**Pseudomonas putida PP_2688, Circularly permuted ATP-grasp type 2 domain-containing protein**

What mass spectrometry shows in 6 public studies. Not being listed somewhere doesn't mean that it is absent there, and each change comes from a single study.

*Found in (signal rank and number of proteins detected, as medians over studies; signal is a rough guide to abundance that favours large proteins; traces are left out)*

* cultured cells  no. 400 of 2000 (6 studies, 250 to 820)

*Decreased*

* CRISPRi of PP_0813, PP_1769, PP_4189 vs control strain [Pseudomonas putida KT2440 isoprenol-producing CRISPRi strains]: 2.1x (n=3)
* 0.5 uM PQQ vs DMSO, start-phase culture [Pseudomonas putida KT2440 cells]: 1.5x (n=4)
* 50 uM PQQ vs DMSO, start-phase culture [Pseudomonas putida KT2440 cells]: 2.6x (n=4)

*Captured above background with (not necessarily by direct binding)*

* PQQ8 probe vs native PQQ [Pseudomonas putida KT2440 cells labeled in situ and enriched on streptavidin]: 2.3x (n=4)